Pseudomonas putida PP_4707 (OsmY-related protein)

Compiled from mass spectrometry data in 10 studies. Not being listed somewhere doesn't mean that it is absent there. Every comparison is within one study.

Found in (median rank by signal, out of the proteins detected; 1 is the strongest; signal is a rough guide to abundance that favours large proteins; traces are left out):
  cultured cells — rank 840 of 2100 (8 studies, middle half 690 to 940)

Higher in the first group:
  fleQ deletion vs parent strain [engineered Pseudomonas putida KT2440 strain 2162 cells]: 2× (n=4)
  isoprenol vs no isoprenol [Pseudomonas putida KT2440 strain HGL0640 cultured in M9 glucose medium]: 56× (n=3)
  0.5 g/L isoprenol vs glucose [Pseudomonas putida KT2440 wild-type cells carrying plasmid pTE518]: 3.2× (n=2)
  1 g/L isoprenol vs glucose [Pseudomonas putida KT2440 wild-type cells carrying plasmid pTE518]: 3.2× (n=2)
  2 g/L isoprenol vs glucose [Pseudomonas putida KT2440 wild-type cells carrying plasmid pTE518]: 4× (n=2)
  24 h vs 8 h in deepwell plates [Pseudomonas putida KT2440 engineered strain 2595]: 6.9× (n=3); this study has 2 more such comparisons
  CRISPRi PP_0751+PP_4191 vs control strain [Pseudomonas putida KT2440 CRISPRi strains engineered for isoprenol production]: 2.8× (n=3)
  CRISPRi PP_0751+PP_4192 vs control strain [Pseudomonas putida KT2440 CRISPRi strains engineered for isoprenol production]: 2.4× (n=3)

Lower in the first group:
  gacA deletion vs parent strain [engineered Pseudomonas putida KT2440 strain 2162 cells]: 4.9× (n=4)
  L-malate added to D-alanine vs D-alanine alone [engineered Pseudomonas putida KT2440 strain grown in M9 minimal medium]: quantified only in alanine (n=3)
  CRISPRi PP_0368+PP_0751+PP_0812+PP_0815 vs control strain [Pseudomonas putida KT2440 CRISPRi strains engineered for isoprenol production]: 2× (n=3)
  CRISPRi PP_0368+PP_0812+PP_0813+PP_0815 vs control strain [Pseudomonas putida KT2440 CRISPRi strains engineered for isoprenol production]: 1.9× (n=3)
  CRISPRi PP_0368+PP_0812+PP_0815+PP_2136 vs control strain [Pseudomonas putida KT2440 CRISPRi strains engineered for isoprenol production]: 2.1× (n=3)
  CRISPRi PP_0751+PP_0815+PP_4189 vs control strain [Pseudomonas putida KT2440 CRISPRi strains engineered for isoprenol production]: 2.2× (n=3)
  50 uM PQQ vs DMSO, start-phase culture [Pseudomonas putida KT2440 cells]: 4.6× (n=4)

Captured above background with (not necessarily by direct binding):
  PQQ6 probe vs native PQQ [Pseudomonas putida KT2440 cells labeled in situ and enriched on streptavidin]: 2.5× (n=4)